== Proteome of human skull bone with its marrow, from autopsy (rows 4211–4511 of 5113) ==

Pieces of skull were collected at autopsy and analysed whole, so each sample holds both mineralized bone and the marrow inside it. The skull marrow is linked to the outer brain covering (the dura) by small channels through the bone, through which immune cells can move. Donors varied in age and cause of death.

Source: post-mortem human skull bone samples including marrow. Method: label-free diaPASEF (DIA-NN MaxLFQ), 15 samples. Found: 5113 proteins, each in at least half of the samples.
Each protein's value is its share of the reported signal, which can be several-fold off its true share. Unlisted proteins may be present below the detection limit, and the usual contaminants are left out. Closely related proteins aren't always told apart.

- ATP11C/ATP11B – Phospholipid-transporting ATPase IG [Q8NB49]  16 ppm, detected in 8 of 15
- PIEZO1 – Piezo-type mechanosensitive ion channel component 1 [Q92508]  16 ppm, detected in 14 of 15
- MRPL48 – Large ribosomal subunit protein mL48 [Q96GC5]  16 ppm, detected in 13 of 15
- CNN3 – Calponin-3 [Q15417]  16 ppm, detected in 9 of 15
- SCLY – Selenocysteine lyase [Q96I15]  16 ppm
- UBAP2L – Ubiquitin-associated protein 2-like [Q14157]  16 ppm
- CNOT10 – CCR4-NOT transcription complex subunit 10 [Q9H9A5]  16 ppm, detected in 10 of 15
- SHC1 – SHC-transforming protein 1 [P29353]  16 ppm
- BCL2L15 – Bcl-2-like protein 15 [Q5TBC7]  16 ppm, detected in 9 of 15
- SHTN1 – Shootin-1 [A0MZ66]  16 ppm, detected in 13 of 15
- ATXN2L – Ataxin-2-like protein [Q8WWM7]  16 ppm, detected in 12 of 15
- PLAUR – Urokinase plasminogen activator surface receptor [Q03405]  16 ppm, detected in 9 of 15
- DIAPH2 – Protein diaphanous homolog 2 [O60879]  16 ppm, detected in 10 of 15
- THTPA – Thiamine-triphosphatase [Q9BU02]  16 ppm, detected in 13 of 15
- RRP8 – Ribosomal RNA-processing protein 8 [O43159]  16 ppm, detected in 9 of 15
- DAG1 – Dystroglycan 1 [Q14118]  16 ppm, detected in 11 of 15
- EPHX2 – Bifunctional epoxide hydrolase 2 [P34913]  16 ppm, detected in 13 of 15
- NEK7 – Serine/threonine-protein kinase Nek7 [Q8TDX7]  16 ppm, detected in 8 of 15
- FCN3 – Ficolin-3 [O75636]  16 ppm, detected in 9 of 15
- FCGBP – IgGFc-binding protein [Q9Y6R7]  16 ppm, detected in 9 of 15
- HLA-DQA1 – HLA class II histocompatibility antigen, DQ alpha 1 chain [P01909]  16 ppm, detected in 11 of 15
- SSBP2/SSBP3 – Single-stranded DNA-binding protein 2 [P81877]  16 ppm, detected in 10 of 15
- LILRA3 – Leukocyte immunoglobulin-like receptor subfamily A member 3 [Q8N6C8]  16 ppm, detected in 9 of 15
- ARHGAP30 – Rho GTPase-activating protein 30 [Q7Z6I6]  16 ppm, detected in 10 of 15
- MRPS30 – Large ribosomal subunit protein mL65 [Q9NP92]  16 ppm, detected in 9 of 15
- TXNDC9 – Thioredoxin domain-containing protein 9 [O14530]  16 ppm, detected in 12 of 15
- MIA2 – Melanoma inhibitory activity protein 2 [Q96PC5]  16 ppm, detected in 9 of 15
- NEIL1 – Endonuclease 8-like 1 [Q96FI4]  16 ppm, detected in 8 of 15
- POLR1D – DNA-directed RNA polymerases I and III subunit RPAC2 [P0DPB6]  16 ppm, detected in 8 of 15
- PODN – Podocan [Q7Z5L7]  16 ppm, detected in 9 of 15
- SLC12A6 – Solute carrier family 12 member 6 [Q9UHW9]  16 ppm, detected in 12 of 15
- GRSF1 – G-rich sequence factor 1 [Q12849]  16 ppm, detected in 11 of 15
- CRYBG1 – Beta/gamma crystallin domain-containing protein 1 [Q9Y4K1]  16 ppm, detected in 12 of 15
- TPRKB – EKC/KEOPS complex subunit TPRKB [Q9Y3C4]  16 ppm, detected in 12 of 15
- UBP1 – Upstream-binding protein 1 [Q9NZI7]  16 ppm, detected in 12 of 15
- HSPA4L – Heat shock 70 kDa protein 4L [O95757]  16 ppm, detected in 13 of 15
- PARP4 – Protein mono-ADP-ribosyltransferase PARP4 [Q9UKK3]  16 ppm, detected in 13 of 15
- SAFB – Scaffold attachment factor B1 [Q15424]  16 ppm, detected in 9 of 15
- SHCBP1 – SHC SH2 domain-binding protein 1 [Q8NEM2]  16 ppm, detected in 11 of 15
- AGPAT3 – 1-acyl-sn-glycerol-3-phosphate acyltransferase gamma [Q9NRZ7]  16 ppm, detected in 11 of 15
- NEMF – Ribosome quality control complex subunit NEMF [O60524]  16 ppm, detected in 10 of 15
- LGALSL – Galectin-related protein [Q3ZCW2]  16 ppm
- SLC7A1 – High affinity cationic amino acid transporter 1 [P30825]  16 ppm, detected in 8 of 15
- INSR – Insulin receptor [P06213]  16 ppm, detected in 10 of 15
- RAVER1 – Ribonucleoprotein PTB-binding 1 [Q8IY67]  16 ppm, detected in 10 of 15
- EBNA1BP2 – Probable rRNA-processing protein EBP2 [Q99848]  16 ppm, detected in 9 of 15
- ELP2 – Elongator complex protein 2 [Q6IA86]  16 ppm, detected in 12 of 15
- MRPS15 – Small ribosomal subunit protein uS15m [P82914]  16 ppm, detected in 11 of 15
- PECR – Peroxisomal trans-2-enoyl-CoA reductase [Q9BY49]  16 ppm, detected in 12 of 15
- TMCC2 – Transmembrane and coiled-coil domains protein 2 [O75069]  16 ppm, detected in 9 of 15
- NAIP – Baculoviral IAP repeat-containing protein 1 [Q13075]  16 ppm, detected in 10 of 15
- ATPAF2 – ATP synthase mitochondrial F1 complex assembly factor 2 [Q8N5M1]  16 ppm, detected in 13 of 15
- MRPS24 – Small ribosomal subunit protein uS3m [Q96EL2]  16 ppm, detected in 8 of 15
- FOXRED1 – FAD-dependent oxidoreductase domain-containing protein 1 [Q96CU9]  16 ppm, detected in 11 of 15
- SLC27A2 – Long-chain fatty acid transport protein 2 [O14975]  16 ppm, detected in 13 of 15
- DIMT1 – Dimethyladenosine transferase [Q9UNQ2]  16 ppm, detected in 10 of 15
- ECHDC3 – Enoyl-CoA hydratase domain-containing protein 3, mitochondrial [Q96DC8]  16 ppm, detected in 11 of 15
- SYT1 – Synaptotagmin-1 [P21579]  16 ppm, detected in 9 of 15
- EMC3 – ER membrane protein complex subunit 3 [Q9P0I2]  16 ppm, detected in 12 of 15
- WDR48 – WD repeat-containing protein 48 [Q8TAF3]  16 ppm, detected in 10 of 15
- ACACA – Acetyl-CoA carboxylase 1 [Q13085]  15 ppm, detected in 13 of 15
- SUSD2 – Sushi domain-containing protein 2 [Q9UGT4]  15 ppm, detected in 11 of 15
- RAB4B – Ras-related protein Rab-4B [P61018]  15 ppm, detected in 10 of 15
- CDIPT – CDP-diacylglycerol--inositol 3-phosphatidyltransferase [O14735]  15 ppm
- SLC4A1AP – Kanadaptin [Q9BWU0]  15 ppm, detected in 13 of 15
- CDK7 – Cyclin-dependent kinase 7 [P50613]  15 ppm, detected in 12 of 15
- NUDT16L1 – Tudor-interacting repair regulator protein [Q9BRJ7]  15 ppm, detected in 10 of 15
- USP48 – Ubiquitin carboxyl-terminal hydrolase 48 [Q86UV5]  15 ppm, detected in 10 of 15
- ITM2B – Integral membrane protein 2B [Q9Y287]  15 ppm, detected in 14 of 15
- SYTL4 – Synaptotagmin-like protein 4 [Q96C24]  15 ppm, detected in 14 of 15
- FTSJ3 – pre-rRNA 2'-O-ribose RNA methyltransferase FTSJ3 [Q8IY81]  15 ppm, detected in 10 of 15
- MRPL41 – Large ribosomal subunit protein mL41 [Q8IXM3]  15 ppm, detected in 10 of 15
- GRWD1 – Glutamate-rich WD repeat-containing protein 1 [Q9BQ67]  15 ppm
- TBCE – Tubulin-specific chaperone E [Q15813]  15 ppm, detected in 12 of 15
- MPEG1 – Macrophage-expressed gene 1 protein [Q2M385]  15 ppm, detected in 10 of 15
- CAP2 – Adenylyl cyclase-associated protein 2 [P40123]  15 ppm, detected in 9 of 15
- SLC38A5 – Sodium-coupled neutral amino acid transporter 5 [Q8WUX1]  15 ppm, detected in 10 of 15
- ARMC10 – Armadillo repeat-containing protein 10 [Q8N2F6]  15 ppm, detected in 14 of 15
- TRIM26 – Tripartite motif-containing protein 26 [Q12899]  15 ppm, detected in 12 of 15
- PVR – Poliovirus receptor [P15151]  15 ppm, detected in 12 of 15
- HSPA12A – Heat shock 70 kDa protein 12A [O43301]  15 ppm, detected in 14 of 15
- RETSAT – All-trans-retinol 13,14-reductase [Q6NUM9]  15 ppm, detected in 12 of 15
- MRPS12 – Small ribosomal subunit protein uS12m [O15235]  15 ppm, detected in 9 of 15
- MAIP1 – m-AAA protease-interacting protein 1, mitochondrial [Q8WWC4]  15 ppm, detected in 14 of 15
- GZMA – Granzyme A [P12544]  15 ppm, detected in 9 of 15
- PALLD – Palladin [Q8WX93]  15 ppm, detected in 12 of 15
- BSDC1 – BSD domain-containing protein 1 [Q9NW68]  15 ppm, detected in 8 of 15
- PIH1D1 – PIH1 domain-containing protein 1 [Q9NWS0]  15 ppm, detected in 11 of 15
- TBL3 – Transducin beta-like protein 3 [Q12788]  15 ppm, detected in 11 of 15
- ZC3HC1 – Zinc finger C3HC-type protein 1 [Q86WB0]  15 ppm, detected in 11 of 15
- LSM14A – Protein LSM14 homolog A [Q8ND56]  15 ppm, detected in 12 of 15
- HNRNPLL – Heterogeneous nuclear ribonucleoprotein L-like [Q8WVV9]  15 ppm, detected in 11 of 15
- CYP20A1 – Cytochrome P450 20A1 [Q6UW02]  15 ppm, detected in 14 of 15
- BOLA1 – BolA-like protein 1 [Q9Y3E2]  15 ppm, detected in 10 of 15
- GPT – Alanine aminotransferase 1 [P24298]  15 ppm, detected in 12 of 15
- GAS7 – Growth arrest-specific protein 7 [O60861]  15 ppm, detected in 13 of 15
- RANBP3 – Ran-binding protein 3 [Q9H6Z4]  15 ppm, detected in 9 of 15
- ASMTL – Probable bifunctional dTTP/UTP pyrophosphatase/methyltransferase protein [O95671]  15 ppm
- ALOX12 – Polyunsaturated fatty acid lipoxygenase ALOX12 [P18054]  15 ppm, detected in 11 of 15
- SYDE2 – Rho GTPase-activating protein SYDE2 [Q5VT97]  15 ppm, detected in 11 of 15
- DYRK1A – Dual specificity tyrosine-phosphorylation-regulated kinase 1A [Q13627]  15 ppm, detected in 11 of 15
- DHX30 – ATP-dependent RNA helicase DHX30 [Q7L2E3]  15 ppm, detected in 11 of 15
- PCNT – Pericentrin [O95613]  15 ppm, detected in 13 of 15
- MAP2K7 – Dual specificity mitogen-activated protein kinase kinase 7 [O14733]  15 ppm, detected in 10 of 15
- ITPR3 – Inositol 1,4,5-trisphosphate-gated calcium channel ITPR3 [Q14573]  15 ppm, detected in 13 of 15
- SNX4 – Sorting nexin-4 [O95219]  15 ppm
- ELMOD2 – ELMO domain-containing protein 2 [Q8IZ81]  15 ppm, detected in 10 of 15
- PEAK3 – Protein PEAK3 [Q6ZS72]  15 ppm, detected in 8 of 15
- STX17 – Syntaxin-17 [P56962]  15 ppm, detected in 10 of 15
- ATG5 – Autophagy protein 5 [Q9H1Y0]  15 ppm, detected in 12 of 15
- GOSR2 – Golgi SNAP receptor complex member 2 [O14653]  15 ppm, detected in 11 of 15
- BCAP29 – B-cell receptor-associated protein 29 [Q9UHQ4]  15 ppm, detected in 14 of 15
- POP1 – Ribonucleases P/MRP protein subunit POP1 [Q99575]  15 ppm, detected in 8 of 15
- SLC12A9 – Solute carrier family 12 member 9 [Q9BXP2]  15 ppm, detected in 10 of 15
- NOC2L – Nucleolar complex protein 2 homolog [Q9Y3T9]  15 ppm, detected in 9 of 15
- AIFM2 – Ferroptosis suppressor protein 1 [Q9BRQ8]  15 ppm, detected in 11 of 15
- STK11IP – Serine/threonine-protein kinase 11-interacting protein [Q8N1F8]  15 ppm, detected in 9 of 15
- EOGT – EGF domain-specific O-linked N-acetylglucosamine transferase [Q5NDL2]  15 ppm, detected in 12 of 15
- BRD3 – Bromodomain-containing protein 3 [Q15059]  15 ppm, detected in 8 of 15
- OSTM1 – Osteopetrosis-associated transmembrane protein 1 [Q86WC4]  15 ppm, detected in 10 of 15
- FXN – Frataxin, mitochondrial [Q16595]  15 ppm, detected in 10 of 15
- UBE2S – Ubiquitin-conjugating enzyme E2 S [Q16763]  15 ppm, detected in 10 of 15
- ABR – Active breakpoint cluster region-related protein [Q12979]  15 ppm, detected in 11 of 15
- RBM12B – RNA-binding protein 12B [Q8IXT5]  15 ppm, detected in 13 of 15
- KANK4 – KN motif and ankyrin repeat domain-containing protein 4 [Q5T7N3]  15 ppm, detected in 9 of 15
- YME1L1 – ATP-dependent zinc metalloprotease YME1L1 [Q96TA2]  15 ppm, detected in 11 of 15
- UBXN4 – UBX domain-containing protein 4 [Q92575]  15 ppm, detected in 8 of 15
- DDX49 – Probable ATP-dependent RNA helicase DDX49 [Q9Y6V7]  15 ppm, detected in 11 of 15
- SHOC2 – Leucine-rich repeat protein SHOC-2 [Q9UQ13]  14 ppm, detected in 11 of 15
- CD151 – CD151 antigen [P48509]  14 ppm, detected in 10 of 15
- ZNF318 – Zinc finger protein 318 [Q5VUA4]  14 ppm, detected in 9 of 15
- HECTD4 – Probable E3 ubiquitin-protein ligase HECTD4 [Q9Y4D8]  14 ppm, detected in 11 of 15
- CCDC9 – Coiled-coil domain-containing protein 9 [Q9Y3X0]  14 ppm, detected in 8 of 15
- AUP1 – Lipid droplet-regulating VLDL assembly factor AUP1 [Q9Y679]  14 ppm, detected in 11 of 15
- TRMT2A – tRNA (uracil-5-)-methyltransferase homolog A [Q8IZ69]  14 ppm, detected in 9 of 15
- LZTFL1 – Leucine zipper transcription factor-like protein 1 [Q9NQ48]  14 ppm, detected in 10 of 15
- CDCA8 – Borealin [Q53HL2]  14 ppm, detected in 8 of 15
- CERS2 – Ceramide synthase 2 [Q96G23]  14 ppm, detected in 8 of 15
- MPI – Mannose-6-phosphate isomerase [P34949]  14 ppm, detected in 13 of 15
- MON1B – Vacuolar fusion protein MON1 homolog B [Q7L1V2]  14 ppm, detected in 13 of 15
- HCCS – Holocytochrome c-type synthase [P53701]  14 ppm, detected in 10 of 15
- CHD1L – Chromodomain-helicase-DNA-binding protein 1-like [Q86WJ1]  14 ppm, detected in 10 of 15
- SRRM2 – Serine/arginine repetitive matrix protein 2 [Q9UQ35]  14 ppm, detected in 8 of 15
- HEXIM1 – Protein HEXIM1 [O94992]  14 ppm, detected in 9 of 15
- NXT2 – NTF2-related export protein 2 [Q9NPJ8]  14 ppm, detected in 10 of 15
- CHAF1B – Chromatin assembly factor 1 subunit B [Q13112]  14 ppm, detected in 13 of 15
- ARIH1 – E3 ubiquitin-protein ligase ARIH1 [Q9Y4X5]  14 ppm, detected in 13 of 15
- DIDO1 – Death-inducer obliterator 1 [Q9BTC0]  14 ppm, detected in 11 of 15
- COL8A1 – Collagen alpha-1(VIII) chain [P27658]  14 ppm, detected in 9 of 15
- INTS13 – Integrator complex subunit 13 [Q9NVM9]  14 ppm, detected in 9 of 15
- PCTP – Phosphatidylcholine transfer protein [Q9UKL6]  14 ppm, detected in 9 of 15
- INPP5K – Inositol polyphosphate 5-phosphatase K [Q9BT40]  14 ppm, detected in 13 of 15
- SIRT5 – NAD-dependent protein deacylase sirtuin-5, mitochondrial [Q9NXA8]  14 ppm, detected in 13 of 15
- RIPOR1 – Rho family-interacting cell polarization regulator 1 [Q6ZS17]  14 ppm, detected in 11 of 15
- TK1 – Thymidine kinase, cytosolic [P04183]  14 ppm, detected in 11 of 15
- TPBG – Trophoblast glycoprotein [Q13641]  14 ppm, detected in 14 of 15
- RPL29 – Large ribosomal subunit protein eL29 [P47914]  14 ppm, detected in 10 of 15
- GALC – Galactocerebrosidase [P54803]  14 ppm, detected in 10 of 15
- ODF2 – Outer dense fiber protein 2 [Q5BJF6]  14 ppm, detected in 10 of 15
- FYCO1 – FYVE and coiled-coil domain-containing protein 1 [Q9BQS8]  14 ppm, detected in 12 of 15
- TRIP4 – Activating signal cointegrator 1 [Q15650]  14 ppm, detected in 10 of 15
- PPP3CC – Serine/threonine-protein phosphatase 2B catalytic subunit gamma isoform [P48454]  14 ppm, detected in 9 of 15
- CASK – Peripheral plasma membrane protein CASK [O14936]  14 ppm
- NBN – Nibrin [O60934]  14 ppm, detected in 14 of 15
- POLDIP3 – Polymerase delta-interacting protein 3 [Q9BY77]  14 ppm, detected in 11 of 15
- ASRGL1 – Isoaspartyl peptidase/L-asparaginase [Q7L266]  14 ppm, detected in 11 of 15
- GTF3C4 – General transcription factor 3C polypeptide 4 [Q9UKN8]  14 ppm, detected in 11 of 15
- CRADD – Death domain-containing protein CRADD [P78560]  14 ppm, detected in 14 of 15
- NOL10 – Nucleolar protein 10 [Q9BSC4]  14 ppm, detected in 10 of 15
- PLA2G4A – Cytosolic phospholipase A2 [P47712]  14 ppm, detected in 14 of 15
- NDRG1 – Protein NDRG1 [Q92597]  14 ppm, detected in 13 of 15
- MTHFD2 – Bifunctional methylenetetrahydrofolate dehydrogenase/cyclohydrolase, mitochondrial [P13995]  14 ppm, detected in 11 of 15
- TRPC5 – Short transient receptor potential channel 5 [Q9UL62]  14 ppm, detected in 13 of 15
- RPL7L1 – Ribosomal protein uL30-like [Q6DKI1]  14 ppm, detected in 14 of 15
- RARRES2 – Retinoic acid receptor responder protein 2 [Q99969]  14 ppm, detected in 13 of 15
- ENPP2 – Autotaxin [Q13822]  14 ppm, detected in 10 of 15
- DMAC2L – ATP synthase subunit s, mitochondrial [Q99766]  14 ppm, detected in 13 of 15
- SOAT1 – Sterol O-acyltransferase 1 [P35610]  14 ppm, detected in 10 of 15
- STRIP1 – Striatin-interacting protein 1 [Q5VSL9]  14 ppm, detected in 10 of 15
- RNF13 – E3 ubiquitin-protein ligase RNF13 [O43567]  14 ppm, detected in 9 of 15
- MYO5A – Unconventional myosin-Va [Q9Y4I1]  14 ppm, detected in 11 of 15
- ANAPC7 – Anaphase-promoting complex subunit 7 [Q9UJX3]  14 ppm, detected in 12 of 15
- ITPR1 – Inositol 1,4,5-trisphosphate-gated calcium channel ITPR1 [Q14643]  14 ppm, detected in 13 of 15
- SETD3 – Actin-histidine N-methyltransferase [Q86TU7]  14 ppm, detected in 9 of 15
- PRUNE1 – Exopolyphosphatase PRUNE1 [Q86TP1]  14 ppm
- NMD3 – 60S ribosomal export protein NMD3 [Q96D46]  14 ppm, detected in 13 of 15
- CNK3/IPCEF1 – CNK3/IPCEF1 fusion protein [G9CGD6]  14 ppm, detected in 10 of 15
- FAM136A – Protein FAM136A [Q96C01]  14 ppm, detected in 14 of 15
- PTPRG – Receptor-type tyrosine-protein phosphatase gamma [P23470]  14 ppm
- PDE5A – cGMP-specific 3',5'-cyclic phosphodiesterase [O76074]  14 ppm, detected in 12 of 15
- RRAS2 – Ras-related protein R-Ras2 [P62070]  14 ppm, detected in 12 of 15
- NCKIPSD – NCK-interacting protein with SH3 domain [Q9NZQ3]  14 ppm, detected in 13 of 15
- CTDP1 – RNA polymerase II subunit A C-terminal domain phosphatase [Q9Y5B0]  14 ppm, detected in 9 of 15
- RTF2 – Replication termination factor 2 [Q9BY42]  14 ppm, detected in 12 of 15
- FUT4 – Alpha-(1,3)-fucosyltransferase 4 [P22083]  14 ppm, detected in 9 of 15
- CSRP2 – Cysteine and glycine-rich protein 2 [Q16527]  14 ppm, detected in 13 of 15
- CLASP1 – CLIP-associating protein 1 [Q7Z460]  14 ppm, detected in 12 of 15
- PNPLA2 – Patatin-like phospholipase domain-containing protein 2 [Q96AD5]  14 ppm, detected in 10 of 15
- MIOS – GATOR2 complex protein MIOS [Q9NXC5]  14 ppm, detected in 10 of 15
- POGZ – Pogo transposable element with ZNF domain [Q7Z3K3]  14 ppm, detected in 9 of 15
- GIT1 – ARF GTPase-activating protein GIT1 [Q9Y2X7]  14 ppm, detected in 14 of 15
- CDH1 – Cadherin-1 [P12830]  14 ppm, detected in 8 of 15
- RAB13 – Ras-related protein Rab-13 [P51153]  14 ppm, detected in 11 of 15
- CTTN – Src substrate cortactin [Q14247]  14 ppm, detected in 10 of 15
- C9orf78 – Splicing factor C9orf78 [Q9NZ63]  14 ppm, detected in 8 of 15
- INTS11 – Integrator complex subunit 11 [Q5TA45]  13 ppm, detected in 13 of 15
- TLR8 – Toll-like receptor 8 [Q9NR97]  13 ppm, detected in 10 of 15
- PDF – Peptide deformylase, mitochondrial [Q9HBH1]  13 ppm, detected in 9 of 15
- NATD1 – Protein NATD1 [Q8N6N6]  13 ppm, detected in 9 of 15
- OGFOD3 – 2-oxoglutarate and iron-dependent oxygenase domain-containing protein 3 [Q6PK18]  13 ppm, detected in 13 of 15
- NT5DC1 – 5'-nucleotidase domain-containing protein 1 [Q5TFE4]  13 ppm, detected in 13 of 15
- FARS2 – Phenylalanine--tRNA ligase, mitochondrial [O95363]  13 ppm, detected in 10 of 15
- DNAAF5 – Dynein axonemal assembly factor 5 [Q86Y56]  13 ppm, detected in 11 of 15
- COG1 – Conserved oligomeric Golgi complex subunit 1 [Q8WTW3]  13 ppm, detected in 8 of 15
- ASPSCR1 – Tether containing UBX domain for GLUT4 [Q9BZE9]  13 ppm, detected in 11 of 15
- CRABP2 – Cellular retinoic acid-binding protein 2 [P29373]  13 ppm, detected in 11 of 15
- VPS8 – Vacuolar protein sorting-associated protein 8 homolog [Q8N3P4]  13 ppm, detected in 13 of 15
- RSBN1L – Lysine-specific demethylase RSBN1L [Q6PCB5]  13 ppm, detected in 9 of 15
- OSBPL1A – Oxysterol-binding protein-related protein 1 [Q9BXW6]  13 ppm, detected in 9 of 15
- NUP153 – Nuclear pore complex protein Nup153 [P49790]  13 ppm, detected in 9 of 15
- NOB1 – RNA-binding protein NOB1 [Q9ULX3]  13 ppm, detected in 9 of 15
- VKORC1L1 – Vitamin K epoxide reductase complex subunit 1-like protein 1 [Q8N0U8]  13 ppm, detected in 13 of 15
- BCKDHB – 2-oxoisovalerate dehydrogenase subunit beta, mitochondrial [P21953]  13 ppm, detected in 14 of 15
- LPCAT1 – Lysophosphatidylcholine acyltransferase 1 [Q8NF37]  13 ppm, detected in 11 of 15
- TMBIM6 – Bax inhibitor 1 [P55061]  13 ppm, detected in 13 of 15
- FETUB – Fetuin-B [Q9UGM5]  13 ppm, detected in 10 of 15
- KIAA0930 – Uncharacterized protein KIAA0930 [Q6ICG6]  13 ppm, detected in 9 of 15
- EXOSC9 – Exosome complex component RRP45 [Q06265]  13 ppm, detected in 12 of 15
- LILRA6 – Leukocyte immunoglobulin-like receptor subfamily A member 6 [Q6PI73]  13 ppm, detected in 8 of 15
- SCRN3 – Secernin-3 [Q0VDG4]  13 ppm, detected in 12 of 15
- ATRN – Attractin [O75882]  13 ppm, detected in 13 of 15
- MACROD1 – ADP-ribose glycohydrolase MACROD1 [Q9BQ69]  13 ppm, detected in 11 of 15
- MPIG6B – Megakaryocyte and platelet inhibitory receptor G6b [O95866]  13 ppm
- TBC1D23 – TBC1 domain family member 23 [Q9NUY8]  13 ppm, detected in 9 of 15
- CHAC2 – Glutathione-specific gamma-glutamylcyclotransferase 2 [Q8WUX2]  13 ppm, detected in 9 of 15
- OSBP2 – Oxysterol-binding protein 2 [Q969R2]  13 ppm, detected in 11 of 15
- THOC7 – THO complex subunit 7 [Q6I9Y2]  13 ppm, detected in 8 of 15
- FAM20B – Glycosaminoglycan xylosylkinase [O75063]  13 ppm, detected in 10 of 15
- GINS3 – DNA replication complex GINS protein PSF3 [Q9BRX5]  13 ppm, detected in 12 of 15
- PHPT1 – 14 kDa phosphohistidine phosphatase [Q9NRX4]  13 ppm, detected in 12 of 15
- KYAT1 – Kynurenine--oxoglutarate transaminase 1 [Q16773]  13 ppm, detected in 10 of 15
- VPS39 – Vam6/Vps39-like protein [Q96JC1]  13 ppm, detected in 12 of 15
- CLPTM1 – Putative lipid scramblase CLPTM1 [O96005]  13 ppm, detected in 8 of 15
- RMC1 – Regulator of MON1-CCZ1 complex [Q96DM3]  13 ppm, detected in 11 of 15
- LYAR – Cell growth-regulating nucleolar protein [Q9NX58]  13 ppm, detected in 8 of 15
- RBCK1 – RanBP-type and C3HC4-type zinc finger-containing protein 1 [Q9BYM8]  13 ppm, detected in 8 of 15
- RPF2 – Ribosome production factor 2 homolog [Q9H7B2]  13 ppm, detected in 11 of 15
- MRPL55 – Large ribosomal subunit protein mL55 [Q7Z7F7]  13 ppm, detected in 12 of 15
- CD2AP – CD2-associated protein [Q9Y5K6]  13 ppm, detected in 11 of 15
- TFB1M – Dimethyladenosine transferase 1, mitochondrial [Q8WVM0]  13 ppm, detected in 12 of 15
- DBR1 – Lariat debranching enzyme [Q9UK59]  13 ppm, detected in 11 of 15
- NSMCE3 – Non-structural maintenance of chromosomes element 3 homolog [Q96MG7]  13 ppm, detected in 11 of 15
- CCDC126 – Coiled-coil domain-containing protein 126 [Q96EE4]  13 ppm, detected in 12 of 15
- FCSK – L-fucose kinase [Q8N0W3]  13 ppm, detected in 8 of 15
- APOBEC3A/APOBEC3B – DNA dC->dU-editing enzyme APOBEC-3A [P31941]  13 ppm, detected in 13 of 15
- ARIH2 – E3 ubiquitin-protein ligase ARIH2 [O95376]  13 ppm, detected in 9 of 15
- KCMF1 – E3 ubiquitin-protein ligase KCMF1 [Q9P0J7]  13 ppm
- VPS37C – Vacuolar protein sorting-associated protein 37C [A5D8V6]  13 ppm, detected in 10 of 15
- TXNL4A – Thioredoxin-like protein 4A [P83876]  13 ppm, detected in 12 of 15
- WDR74 – WD repeat-containing protein 74 [Q6RFH5]  13 ppm, detected in 9 of 15
- HAUS1 – HAUS augmin-like complex subunit 1 [Q96CS2]  13 ppm, detected in 10 of 15
- PON2 – Serum paraoxonase/arylesterase 2 [Q15165]  13 ppm, detected in 13 of 15
- PDLIM3 – PDZ and LIM domain protein 3 [Q53GG5]  13 ppm, detected in 12 of 15
- TRAPPC2L – Trafficking protein particle complex subunit 2-like protein [Q9UL33]  13 ppm, detected in 11 of 15
- IDUA – Alpha-L-iduronidase [P35475]  13 ppm, detected in 11 of 15
- CLASP2/CLASP1 – CLIP-associating protein 2 [O75122]  13 ppm, detected in 13 of 15
- WDR3 – WD repeat-containing protein 3 [Q9UNX4]  13 ppm, detected in 11 of 15
- CARD19 – Caspase recruitment domain-containing protein 19 [Q96LW7]  13 ppm, detected in 9 of 15
- KRR1 – KRR1 small subunit processome component homolog [Q13601]  13 ppm, detected in 10 of 15
- TRIM4 – E3 ubiquitin-protein ligase TRIM4 [Q9C037]  13 ppm, detected in 8 of 15
- ACSS2 – Acetyl-coenzyme A synthetase, cytoplasmic [Q9NR19]  13 ppm, detected in 9 of 15
- USP8 – Ubiquitin carboxyl-terminal hydrolase 8 [P40818]  13 ppm, detected in 9 of 15
- COG5 – Conserved oligomeric Golgi complex subunit 5 [Q9UP83]  13 ppm, detected in 9 of 15
- DDX60 – Probable ATP-dependent RNA helicase DDX60 [Q8IY21]  13 ppm, detected in 14 of 15
- RMND5A – E3 ubiquitin-protein transferase RMND5A [Q9H871]  13 ppm, detected in 11 of 15
- ATM – Serine-protein kinase ATM [Q13315]  13 ppm, detected in 10 of 15
- GNA15 – Guanine nucleotide-binding protein subunit alpha-15 [P30679]  13 ppm, detected in 10 of 15
- JPT2 – Jupiter microtubule associated homolog 2 [Q9H910]  13 ppm, detected in 9 of 15
- AGAP3 – Arf-GAP with GTPase, ANK repeat and PH domain-containing protein 3 [Q96P47]  13 ppm, detected in 12 of 15
- LACTB2 – Endoribonuclease LACTB2 [Q53H82]  13 ppm, detected in 11 of 15
- SYNGAP1 – Ras/Rap GTPase-activating protein SynGAP [Q96PV0]  12 ppm, detected in 10 of 15
- SNX33 – Sorting nexin-33 [Q8WV41]  12 ppm, detected in 11 of 15
- IMPACT – Protein IMPACT [Q9P2X3]  12 ppm, detected in 12 of 15
- SPG7 – Mitochondrial inner membrane m-AAA protease component paraplegin [Q9UQ90]  12 ppm, detected in 12 of 15
- AKT1 – RAC-alpha serine/threonine-protein kinase [P31749]  12 ppm, detected in 12 of 15
- DNAJC1 – DnaJ homolog subfamily C member 1 [Q96KC8]  12 ppm, detected in 12 of 15
- FCGR2A – Low affinity immunoglobulin gamma Fc region receptor II-a [P12318]  12 ppm, detected in 9 of 15
- CTSW – Cathepsin W [P56202]  12 ppm, detected in 11 of 15
- CCDC40 – Coiled-coil domain-containing protein 40 [Q4G0X9]  12 ppm, detected in 12 of 15
- MBOAT2 – Membrane-bound glycerophospholipid O-acyltransferase 2 [Q6ZWT7]  12 ppm, detected in 11 of 15
- TRAM1 – Translocating chain-associated membrane protein 1 [Q15629]  12 ppm, detected in 10 of 15
- CIAO2A – Cytosolic iron-sulfur assembly component 2A [Q9H5X1]  12 ppm, detected in 12 of 15
- RAB24 – Ras-related protein Rab-24 [Q969Q5]  12 ppm, detected in 9 of 15
- TCOF1 – Treacle protein [Q13428]  12 ppm, detected in 10 of 15
- BIN3 – Bridging integrator 3 [Q9NQY0]  12 ppm, detected in 10 of 15
- NFIC/NFIA/NFIX – Nuclear factor 1 C-type [P08651]  12 ppm, detected in 11 of 15
- ABI3 – ABI gene family member 3 [Q9P2A4]  12 ppm, detected in 10 of 15
- ZFYVE19 – Abscission/NoCut checkpoint regulator [Q96K21]  12 ppm, detected in 9 of 15
- DENND3 – DENN domain-containing protein 3 [A2RUS2]  12 ppm, detected in 10 of 15
- MGST1 – Microsomal glutathione S-transferase 1 [P10620]  12 ppm, detected in 12 of 15
- DHX16 – Pre-mRNA-splicing factor ATP-dependent RNA helicase DHX16 [O60231]  12 ppm, detected in 12 of 15